VIT_02s0025g04580 (3-hydroxy-3-methylglutaryl coenzyme A synthase) in Vitis vinifera

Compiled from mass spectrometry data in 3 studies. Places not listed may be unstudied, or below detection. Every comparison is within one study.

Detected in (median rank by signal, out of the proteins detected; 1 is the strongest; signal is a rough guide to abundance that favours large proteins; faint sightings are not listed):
• berry skin (Vitis vinifera with Vitis labrusca)	no. 300 of 820 (1 study)
• berry skin (Vitis vinifera with Vitis berlandieri with Vitis riparia)	no. 430 of 1000 (1 study)
• berry mesocarp	no. 500 of 1400 (1 study)
• berry skin	no. 570 of 1000 (1 study)
• young leaf (Vitis vinifera with Grapevine red blotch virus)	no. 1100 of 2400 (1 study)
• young leaf	no. 1100 of 2400 (1 study)
• leaf petiole (Vitis vinifera with Grapevine red blotch virus)	no. 1800 of 4000 (1 study)
• leaf petiole	no. 1900 of 3900 (1 study)
• leaf (Vitis vinifera with Grapevine red blotch virus)	no. 2000 of 3000 (1 study)
• leaf	no. 2000 of 2900 (1 study)

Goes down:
• post-veraison vs veraison, in berry mesocarp of Niagara Rosada grapevine: 2x (n=3)